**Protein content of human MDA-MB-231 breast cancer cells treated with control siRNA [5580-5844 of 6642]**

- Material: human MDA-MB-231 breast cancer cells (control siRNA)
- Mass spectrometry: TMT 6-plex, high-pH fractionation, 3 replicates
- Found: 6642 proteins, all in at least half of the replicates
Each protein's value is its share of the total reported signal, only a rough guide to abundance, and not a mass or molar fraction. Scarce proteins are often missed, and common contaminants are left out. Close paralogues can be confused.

| rank | symbol | protein name | amount (ppm) |
| --- | --- | --- | --- |
| 5580 | CEP164 | Centrosomal protein of 164 kDa | 9.7 |
| 5581 | CDC7 | Cell division cycle 7-related protein kinase | 9.7 |
| 5582 | DDHD2 | Triacylglycerol hydrolase DDHD2 | 9.7 |
| 5583 | CDH4 | Cadherin-4 | 9.7 |
| 5584 | RGS19 | Regulator of G-protein signaling 19 | 9.7 |
| 5585 | RNF220 | E3 ubiquitin-protein ligase RNF220 | 9.7 |
| 5586 | PKP2 | Plakophilin-2 | 9.6 |
| 5587 | CEBPB | CCAAT/enhancer-binding protein beta | 9.6 |
| 5588 | TPRN | Taperin | 9.6 |
| 5589 | HERC1 | Probable E3 ubiquitin-protein ligase HERC1 | 9.6 |
| 5590 | GPAT4 | Glycerol-3-phosphate acyltransferase 4 | 9.6 |
| 5591 | KCNN4 | Intermediate conductance calcium-activated potassium channel protein 4 | 9.6 |
| 5592 | RAB11FIP2 | Rab11 family-interacting protein 2 | 9.6 |
| 5593 | PPP1R16A | Protein phosphatase 1 regulatory subunit 16A | 9.6 |
| 5594 | TFPI2 | Tissue factor pathway inhibitor 2 | 9.6 |
| 5595 | ELF1 | ETS-related transcription factor Elf-1 | 9.6 |
| 5596 | YEATS2 | YEATS domain-containing protein 2 | 9.5 |
| 5597 | ACTR5 | Actin-related protein 5 | 9.5 |
| 5598 | COX18 | COX18 protein | 9.5 |
| 5599 | SIAE | Sialate O-acetylesterase | 9.5 |
| 5600 | FDFT1 | Squalene synthase | 9.5 |
| 5601 | PISD | Phosphatidylserine decarboxylase proenzyme, mitochondrial | 9.5 |
| 5602 | CCPG1 | Cell cycle progression protein 1 | 9.5 |
| 5603 | DENND6A | Protein DENND6A | 9.5 |
| 5604 | MYLK | Myosin light chain kinase, smooth muscle | 9.5 |
| 5605 | TTC7B | Tetratricopeptide repeat protein 7B | 9.5 |
| 5606 | PDE6D | Retinal rod rhodopsin-sensitive cGMP 3',5'-cyclic phosphodiesterase subunit delta | 9.5 |
| 5607 | RAB3IL1 | Guanine nucleotide exchange factor for Rab-3A | 9.5 |
| 5608 | PAAT | ATPase PAAT | 9.4 |
| 5609 | EPN2 | Epsin-2 | 9.4 |
| 5610 | NFKBIB | NF-kappa-B inhibitor beta | 9.4 |
| 5611 | TRAPPC9 | Trafficking protein particle complex subunit 9 | 9.4 |
| 5612 | HJURP | Holliday junction recognition protein | 9.4 |
| 5613 | RPE | Ribulose-phosphate 3-epimerase | 9.4 |
| 5614 | CDCA3 | Cell division cycle-associated protein 3 | 9.4 |
| 5615 | ARL5B | ADP-ribosylation factor-like protein 5B | 9.4 |
| 5616 | SELENOO | Protein adenylyltransferase SelO, mitochondrial | 9.4 |
| 5617 | PIK3CB | Phosphatidylinositol 4,5-bisphosphate 3-kinase catalytic subunit beta isoform | 9.3 |
| 5618 | GMEB1 | Glucocorticoid modulatory element-binding protein 1 | 9.3 |
| 5619 | TRABD | TraB domain-containing protein | 9.3 |
| 5620 | STK32C | Serine/threonine-protein kinase 32C | 9.3 |
| 5621 | REPS2 | RalBP1-associated Eps domain-containing protein 2 | 9.3 |
| 5622 | METTL9 | Protein-L-histidine N-pros-methyltransferase | 9.3 |
| 5623 | PDCD2 | Programmed cell death protein 2 | 9.3 |
| 5624 | PIP5K1C | Phosphatidylinositol 4-phosphate 5-kinase type-1 gamma | 9.2 |
| 5625 | METTL1 | tRNA (guanine-N(7)-)-methyltransferase | 9.2 |
| 5626 | TSEN54 | tRNA-splicing endonuclease subunit Sen54 | 9.2 |
| 5627 | ING2 | Inhibitor of growth protein 2 | 9.2 |
| 5628 | IFT27 | Intraflagellar transport protein 27 homolog | 9.2 |
| 5629 | VMA12 | Vacuolar ATPase assembly protein VMA12 | 9.2 |
| 5630 | MKNK1 | MAP kinase-interacting serine/threonine-protein kinase 1 | 9.2 |
| 5631 | IREB2 | Iron-responsive element-binding protein 2 | 9.2 |
| 5632 | ALG11 | GDP-Man:Man(3)GlcNAc(2)-PP-Dol alpha-1,2-mannosyltransferase | 9.2 |
| 5633 | C18orf21 | UPF0711 protein C18orf21 | 9.2 |
| 5634 | CD99L2 | CD99 antigen-like protein 2 | 9.2 |
| 5635 | ULK3 | Serine/threonine-protein kinase ULK3 | 9.2 |
| 5636 | POP4 | Ribonuclease P protein subunit p29 | 9.1 |
| 5637 | SLC26A2 | Sulfate transporter | 9.1 |
| 5638 | POM121 | Nuclear envelope pore membrane protein POM 121 | 9.1 |
| 5639 | PIAS1 | E3 SUMO-protein ligase PIAS1 | 9.1 |
| 5640 | CXXC1 | CXXC-type zinc finger protein 1 | 9.1 |
| 5641 | DROSHA | Ribonuclease 3 | 9.1 |
| 5642 | ORMDL3 | ORM1-like protein 3 | 9.1 |
| 5643 | SMPD1 | Sphingomyelin phosphodiesterase | 9.1 |
| 5644 | FAM83H | Protein FAM83H | 9.1 |
| 5645 | RNF181 | E3 ubiquitin-protein ligase RNF181 | 9 |
| 5646 | COMMD8 | COMM domain-containing protein 8 | 9 |
| 5647 | KMT2D | Histone-lysine N-methyltransferase 2D | 9 |
| 5648 | UNC119 | Protein unc-119 homolog A | 9 |
| 5649 | LRP1 | Prolow-density lipoprotein receptor-related protein 1 | 9 |
| 5650 | MIS18BP1 | Mis18-binding protein 1 | 9 |
| 5651 | WLS | Protein wntless homolog | 9 |
| 5652 | ZBTB10 | Zinc finger and BTB domain-containing protein 10 | 9 |
| 5653 | DVL3 | Segment polarity protein dishevelled homolog DVL-3 | 9 |
| 5654 | FOXP1 | Forkhead box protein P1 | 9 |
| 5655 | PNKD | Probable thioesterase PNKD | 9 |
| 5656 | NFAT5 | Nuclear factor of activated T-cells 5 | 9 |
| 5657 | LRR1 | Leucine-rich repeat protein 1 | 9 |
| 5658 | DAAM1 | Disheveled-associated activator of morphogenesis 1 | 8.9 |
| 5659 | UBE2J1 | Ubiquitin-conjugating enzyme E2 J1 | 8.9 |
| 5660 | THEMIS2 | Protein THEMIS2 | 8.9 |
| 5661 | MTA3 | Metastasis-associated protein MTA3 | 8.9 |
| 5662 | NOCT | Nocturnin | 8.9 |
| 5663 | MOCS3 | Adenylyltransferase and sulfurtransferase MOCS3 | 8.9 |
| 5664 | SCML2 | Sex comb on midleg-like protein 2 | 8.9 |
| 5665 | NSUN4 | 5-cytosine rRNA methyltransferase NSUN4 | 8.9 |
| 5666 | CTDP1 | RNA polymerase II subunit A C-terminal domain phosphatase | 8.9 |
| 5667 | ST7 | Suppressor of tumorigenicity 7 protein | 8.9 |
| 5668 | SLC20A1 | Sodium-dependent phosphate transporter 1 | 8.9 |
| 5669 | PUS7L | Pseudouridylate synthase PUS7L | 8.9 |
| 5670 | CYBRD1 | Plasma membrane ascorbate-dependent reductase CYBRD1 | 8.9 |
| 5671 | SLC35F2 | Solute carrier family 35 member F2 | 8.9 |
| 5672 | TGFBR1 | TGF-beta receptor type-1 | 8.8 |
| 5673 | SYNE3 | Nesprin-3 | 8.8 |
| 5674 | SP3 | Transcription factor Sp3 | 8.8 |
| 5675 | SKA2 | Spindle and kinetochore-associated protein 2 | 8.8 |
| 5676 | C12orf75 | Overexpressed in colon carcinoma 1 protein | 8.8 |
| 5677 | TMCO4 | Transmembrane and coiled-coil domain-containing protein 4 | 8.8 |
| 5678 | TRPC4AP | Short transient receptor potential channel 4-associated protein | 8.8 |
| 5679 | ARL6 | ADP-ribosylation factor-like protein 6 | 8.8 |
| 5680 | TIMM10B | Mitochondrial import inner membrane translocase subunit Tim10 B | 8.7 |
| 5681 | CLK1 | Dual specificity protein kinase CLK1 | 8.7 |
| 5682 | JUN | Transcription factor Jun | 8.7 |
| 5683 | ZEB1 | Zinc finger E-box-binding homeobox 1 | 8.7 |
| 5684 | AP5M1 | AP-5 complex subunit mu-1 | 8.7 |
| 5685 | UBAC2 | Ubiquitin-associated domain-containing protein 2 | 8.7 |
| 5686 | ZBTB2 | Zinc finger and BTB domain-containing protein 2 | 8.7 |
| 5687 | NDUFB9 | NADH dehydrogenase [ubiquinone] 1 beta subcomplex subunit 9 | 8.7 |
| 5688 | CTSS | Cathepsin S | 8.7 |
| 5689 | SMARCD3 | SWI/SNF-related matrix-associated actin-dependent regulator of chromatin subfamily D member 3 | 8.7 |
| 5690 | PDK3 | [Pyruvate dehydrogenase (acetyl-transferring)] kinase isozyme 3, mitochondrial | 8.7 |
| 5691 | AP4E1 | AP-4 complex subunit epsilon-1 | 8.7 |
| 5692 | ANTKMT | Adenine nucleotide translocase lysine N-methyltransferase | 8.6 |
| 5693 | SESTD1 | SEC14 domain and spectrin repeat-containing protein 1 | 8.6 |
| 5694 | TMUB2 | Transmembrane and ubiquitin-like domain-containing protein 2 | 8.6 |
| 5695 | FBXO30 | F-box only protein 30 | 8.6 |
| 5696 | CSF2RA | Granulocyte-macrophage colony-stimulating factor receptor subunit alpha | 8.6 |
| 5697 | ATP11A | Probable phospholipid-transporting ATPase IH | 8.6 |
| 5698 | GLRX5 | Glutaredoxin-related protein 5, mitochondrial | 8.6 |
| 5699 | TTC21B | Tetratricopeptide repeat protein 21B | 8.6 |
| 5700 | NSMCE4A | Non-structural maintenance of chromosomes element 4 homolog A | 8.6 |
| 5701 | TYW3 | tRNA wybutosine-synthesizing protein 3 homolog | 8.6 |
| 5702 | BEND3 | BEN domain-containing protein 3 | 8.6 |
| 5703 | MON1B | Vacuolar fusion protein MON1 homolog B | 8.5 |
| 5704 | HLA-DPA1 | HLA class II histocompatibility antigen, DP alpha 1 chain | 8.5 |
| 5705 | PSD3 | PH and SEC7 domain-containing protein 3 | 8.5 |
| 5706 | SUCO | SUN domain-containing ossification factor | 8.5 |
| 5707 | SYS1 | Protein SYS1 homolog | 8.5 |
| 5708 | REEP6 | Receptor expression-enhancing protein 6 | 8.5 |
| 5709 | CENPM | Centromere protein M | 8.5 |
| 5710 | IFT20 | Intraflagellar transport protein 20 homolog | 8.4 |
| 5711 | NADSYN1 | Glutamine-dependent NAD(+) synthetase | 8.4 |
| 5712 | RELB | Transcription factor RelB | 8.4 |
| 5713 | PIMREG | Protein PIMREG | 8.4 |
| 5714 | PMF1-BGLAP | HCG2044777 | 8.4 |
| 5715 | CEP135 | Centrosomal protein of 135 kDa | 8.4 |
| 5716 | AMPD3 | AMP deaminase 3 | 8.4 |
| 5717 | NUS1 | Dehydrodolichyl diphosphate synthase complex subunit NUS1 | 8.4 |
| 5718 | STIM2 | Stromal interaction molecule 2 | 8.4 |
| 5719 | YIF1A | Protein YIF1A | 8.4 |
| 5720 | KLF16 | Krueppel-like factor 16 | 8.4 |
| 5721 | KIFC3 | Kinesin-like protein KIFC3 | 8.4 |
| 5722 | MAF1 | Repressor of RNA polymerase III transcription MAF1 homolog | 8.4 |
| 5723 | PTPDC1 | Protein tyrosine phosphatase domain-containing protein 1 | 8.4 |
| 5724 | ZYG11B | Protein zyg-11 homolog B | 8.4 |
| 5725 | DLG2 | Disks large homolog 2 | 8.4 |
| 5726 | ZBTB38 | Zinc finger and BTB domain-containing protein 38 | 8.4 |
| 5727 | FBXL6 | F-box/LRR-repeat protein 6 | 8.4 |
| 5728 | MYH3 | Myosin-3 | 8.4 |
| 5729 | FBXO6 | F-box only protein 6 | 8.3 |
| 5730 | AP5B1 | AP-5 complex subunit beta-1 | 8.3 |
| 5731 | PKP4 | Plakophilin-4 | 8.3 |
| 5732 | CENPI | Centromere protein I | 8.3 |
| 5733 | VSIR | V-type immunoglobulin domain-containing suppressor of T-cell activation | 8.3 |
| 5734 | CUTC | Copper homeostasis protein cutC homolog | 8.3 |
| 5735 | VPS13B | Intermembrane lipid transfer protein VPS13B | 8.3 |
| 5736 | CHIC2 | Cysteine-rich hydrophobic domain-containing protein 2 | 8.3 |
| 5737 | UBE2D1 | Ubiquitin-conjugating enzyme E2 D1 | 8.3 |
| 5738 | GTPBP8 | GTP-binding protein 8 | 8.3 |
| 5739 | LMCD1 | LIM and cysteine-rich domains protein 1 | 8.3 |
| 5740 | PDCD7 | Programmed cell death protein 7 | 8.2 |
| 5741 | ERG28 | Ergosterol biosynthetic protein 28 homolog | 8.2 |
| 5742 | TMEM205 | Transmembrane protein 205 | 8.2 |
| 5743 | CWC25 | Pre-mRNA-splicing factor CWC25 homolog | 8.2 |
| 5744 | SELENBP1 | Methanethiol oxidase | 8.2 |
| 5745 | MSANTD2 | Myb/SANT-like DNA-binding domain-containing protein 2 | 8.2 |
| 5746 | ZBTB8OS | Protein archease | 8.2 |
| 5747 | FBXO3 | F-box only protein 3 | 8.2 |
| 5748 | GRK6 | G protein-coupled receptor kinase 6 | 8.2 |
| 5749 | ZC2HC1A | Zinc finger C2HC domain-containing protein 1A | 8.2 |
| 5750 | TYW5 | tRNA wybutosine-synthesizing protein 5 | 8.2 |
| 5751 | E2F3 | Transcription factor E2F3 | 8.2 |
| 5752 | FADS2 | Acyl-CoA 6-desaturase | 8.1 |
| 5753 | ZDHHC17 | Palmitoyltransferase ZDHHC17 | 8.1 |
| 5754 | ZSWIM8 | Zinc finger SWIM domain-containing protein 8 | 8.1 |
| 5755 | NCAPH2 | Condensin-2 complex subunit H2 | 8.1 |
| 5756 | UNG | Uracil-DNA glycosylase | 8.1 |
| 5757 | CA2 | Carbonic anhydrase 2 | 8.1 |
| 5758 | WDR76 | WD repeat-containing protein 76 | 8.1 |
| 5759 | SPINT2 | Kunitz-type protease inhibitor 2 | 8.1 |
| 5760 | SNCG | Gamma-synuclein | 8.1 |
| 5761 | TNFAIP8 | Tumor necrosis factor alpha-induced protein 8 | 8.1 |
| 5762 | NRGN | Neurogranin | 8.1 |
| 5763 | PCCB | Propionyl-CoA carboxylase beta chain, mitochondrial | 8.1 |
| 5764 | DLC1 | Rho GTPase-activating protein 7 | 8 |
| 5765 | CIR1 | Corepressor interacting with RBPJ 1 | 8 |
| 5766 | ZKSCAN1 | Zinc finger protein with KRAB and SCAN domains 1 | 8 |
| 5767 | CMIP | C-Maf-inducing protein | 8 |
| 5768 | PLEKHA6 | Pleckstrin homology domain-containing family A member 6 | 8 |
| 5769 | MT1E | Metallothionein-1E | 8 |
| 5770 | CLSPN | Claspin | 7.9 |
| 5771 | ADAT3 | Probable inactive tRNA-specific adenosine deaminase-like protein 3 | 7.9 |
| 5772 | PRMT6 | Protein arginine N-methyltransferase 6 | 7.9 |
| 5773 | PRR12 | Proline-rich protein 12 | 7.9 |
| 5774 | FGD1 | FYVE, RhoGEF and PH domain-containing protein 1 | 7.9 |
| 5775 | NUDT12 | NAD-capped RNA hydrolase NUDT12 | 7.9 |
| 5776 | ING4 | Inhibitor of growth protein 4 | 7.9 |
| 5777 | STAT5A | Signal transducer and activator of transcription 5A | 7.9 |
| 5778 | SLC25A52 | Solute carrier family 25 member 52 | 7.9 |
| 5779 | CMC1 | COX assembly mitochondrial protein homolog | 7.9 |
| 5780 | ANKRD16 | Ankyrin repeat domain-containing protein 16 | 7.8 |
| 5781 | EXD2 | Exonuclease 3'-5' domain-containing protein 2 | 7.8 |
| 5782 | COG6 | Conserved oligomeric Golgi complex subunit 6 | 7.8 |
| 5783 | FHIP1B | FHF complex subunit HOOK-interacting protein 1B | 7.8 |
| 5784 | TMCO6 | Transmembrane and coiled-coil domain-containing protein 6 | 7.8 |
| 5785 | TRMT2B | tRNA (uracil-5-)-methyltransferase homolog B | 7.8 |
| 5786 | PRSS23 | Serine protease 23 | 7.8 |
| 5787 | TOMM40L | Mitochondrial import receptor subunit TOM40B | 7.8 |
| 5788 | TIA1 | Cytotoxic granule associated RNA binding protein TIA1 | 7.8 |
| 5789 | MPHOSPH8 | M-phase phosphoprotein 8 | 7.8 |
| 5790 | LSR | Lipolysis-stimulated lipoprotein receptor | 7.8 |
| 5791 | NAA38 | N-alpha-acetyltransferase 38, NatC auxiliary subunit | 7.8 |
| 5792 | ATP11B | Phospholipid-transporting ATPase IF | 7.8 |
| 5793 | ZKSCAN8 | Zinc finger protein with KRAB and SCAN domains 8 | 7.8 |
| 5794 | IGSF8 | Immunoglobulin superfamily member 8 | 7.8 |
| 5795 | MARF1 | Meiosis regulator and mRNA stability factor 1 | 7.8 |
| 5796 | SUFU | Suppressor of fused homolog | 7.8 |
| 5797 | TMEM168 | Transmembrane protein 168 | 7.8 |
| 5798 | POLR2M | DNA-directed RNA polymerase II subunit GRINL1A, isoforms 4/5 | 7.7 |
| 5799 | HDDC3 | Guanosine-3',5'-bis(diphosphate) 3'-pyrophosphohydrolase MESH1 | 7.7 |
| 5800 | JARID2 | Protein Jumonji | 7.7 |
| 5801 | GPRASP2 | G-protein coupled receptor-associated sorting protein 2 | 7.7 |
| 5802 | ISCA2 | Iron-sulfur cluster assembly 2 homolog, mitochondrial | 7.7 |
| 5803 | TOPBP1 | DNA topoisomerase 2-binding protein 1 | 7.7 |
| 5804 | EMSY | BRCA2-interacting transcriptional repressor EMSY | 7.7 |
| 5805 | NBEAL2 | Neurobeachin-like protein 2 | 7.7 |
| 5806 | TTC7A | Tetratricopeptide repeat protein 7A | 7.7 |
| 5807 | BLOC1S6 | Biogenesis of lysosome-related organelles complex 1 subunit 6 | 7.7 |
| 5808 | MGA | MAX gene-associated protein | 7.6 |
| 5809 | KIF18B | Kinesin-like protein KIF18B | 7.6 |
| 5810 | IQGAP2 | Ras GTPase-activating-like protein IQGAP2 | 7.6 |
| 5811 | POLK | DNA polymerase kappa | 7.6 |
| 5812 | RCSD1 | CapZ-interacting protein | 7.6 |
| 5813 | RALGAPA2 | Ral GTPase-activating protein subunit alpha-2 | 7.6 |
| 5814 | TRAPPC14 | Trafficking protein particle complex subunit 14 | 7.6 |
| 5815 | PTBP2 | Polypyrimidine tract-binding protein 2 | 7.6 |
| 5816 | NAGS | N-acetylglutamate synthase, mitochondrial | 7.6 |
| 5817 | FEZ2 | Fasciculation and elongation protein zeta-2 | 7.6 |
| 5818 | GPATCH2 | G patch domain-containing protein 2 | 7.6 |
| 5819 | PCTP | Phosphatidylcholine transfer protein | 7.6 |
| 5820 | GOLT1B | Vesicle transport protein GOT1B | 7.6 |
| 5821 | STX2 | Syntaxin-2 | 7.6 |
| 5822 | POLG2 | DNA polymerase subunit gamma-2 | 7.6 |
| 5823 | NDUFAF5 | Arginine-hydroxylase NDUFAF5, mitochondrial | 7.6 |
| 5824 | MEX3D | RNA-binding protein MEX3D | 7.6 |
| 5825 | PEAK1 | Inactive tyrosine-protein kinase PEAK1 | 7.5 |
| 5826 | BAG4 | BAG family molecular chaperone regulator 4 | 7.5 |
| 5827 | L2HGDH | L-2-hydroxyglutarate dehydrogenase, mitochondrial | 7.5 |
| 5828 | BRWD1 | Bromodomain and WD repeat-containing protein 1 | 7.5 |
| 5829 | CSGALNACT2 | Chondroitin sulfate N-acetylgalactosaminyltransferase 2 | 7.5 |
| 5830 | ARHGAP39 | Rho GTPase-activating protein 39 | 7.5 |
| 5831 | CLEC16A | Protein CLEC16A | 7.5 |
| 5832 | SLC17A5 | Sialin | 7.5 |
| 5833 | PNPLA8 | Calcium-independent phospholipase A2-gamma | 7.5 |
| 5834 | RILPL2 | RILP-like protein 2 | 7.5 |
| 5835 | SRMS | Tyrosine-protein kinase Srms | 7.5 |
| 5836 | BRD9 | Bromodomain-containing protein 9 | 7.5 |
| 5837 | LPCAT4 | Lysophospholipid acyltransferase LPCAT4 | 7.5 |
| 5838 | PHKA2 | Phosphorylase b kinase regulatory subunit alpha, liver isoform | 7.5 |
| 5839 | TRMT10A | tRNA methyltransferase 10 homolog A | 7.5 |
| 5840 | ZNF24 | Zinc finger protein 24 | 7.4 |
| 5841 | ING1 | Inhibitor of growth protein 1 | 7.4 |
| 5842 | GPR108 | Protein GPR108 | 7.4 |
| 5843 | C1orf50 | Uncharacterized protein C1orf50 | 7.4 |
| 5844 | NDUFA3 | NADH dehydrogenase [ubiquinone] 1 alpha subcomplex subunit 3 | 7.4 |